Mov10l1 (RNA helicase Mov10l1), Mus musculus [Q99MV5]

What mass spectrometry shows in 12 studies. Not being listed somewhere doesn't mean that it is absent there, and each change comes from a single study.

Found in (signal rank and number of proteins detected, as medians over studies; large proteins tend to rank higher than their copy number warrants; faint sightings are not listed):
spermatogonia [#1500 of 5900 (2 studies, 1400 to 1700)]
spermatocytes [#1700 of 7000 (1 study)]
testis [#1900 of 7200 (5 studies, 700 to 4600)]
round spermatids [#1900 of 7000 (1 study)]
quadriceps muscle [#1300 of 1800 (1 study)]

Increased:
zygotene vs leptotene spermatocytes [sorted male germ cells from mouse testis]: 1.8× (n=3)
early pachytene vs zygotene spermatocytes [sorted male germ cells from mouse testis]: 2.5× (n=3)

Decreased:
postnatal day 5 vs day 2 [oocytes isolated from mouse ovaries]: 3.2× (n=6)
early diplotene vs late pachytene spermatocytes [sorted male germ cells from mouse testis]: 2× (n=3)
Mov10l1 conditional knockout vs littermate control [testes of adult mice]: 9.9× (n=5)
Stra8-Cre Rnu11 (U11 snRNA) knockout vs control [testes of postnatal day 14 mice]: 1.5× (n=3)

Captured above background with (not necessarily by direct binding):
TRF2 ChIP vs IgG ChIP [ChIP pull-downs of crosslinked chromatin from mouse R1E embryonic stem cells]: quantified only in TRF2 ChIP (n=4)
ASZ1 pull-down vs IgG control [anti-IgG and anti-ASZ1 immunoprecipitates from adult wild-type mouse testis]: quantified only in ASZ1 IP (n=2)